## NIF3L1, NIF3-like protein 1 in Bos taurus [Q05B89]

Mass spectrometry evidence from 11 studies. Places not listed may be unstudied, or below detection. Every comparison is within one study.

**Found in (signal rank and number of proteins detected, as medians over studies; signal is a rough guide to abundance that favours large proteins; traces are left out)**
submandibular gland; #500 of 3100 (1 study)
myoblasts; #680 of 4800 (1 study)
liver; #340 of 720 (1 study)
kidney; #970 of 5200 (1 study)
vitreous humor; #600 of 1200 (1 study)
soft palate epithelial cells (Bos taurus with Foot-and-mouth disease virus); #1300 of 2400 (1 study)
4-6 cell embryo; #1100 of 1600 (1 study)
sperm; #1500 of 2500 (1 study)
anterior pituitary; #2000 of 3800 (1 study)
testis; #2500 of 4400 (1 study)
granulosa cells; #2500 of 4100 (1 study)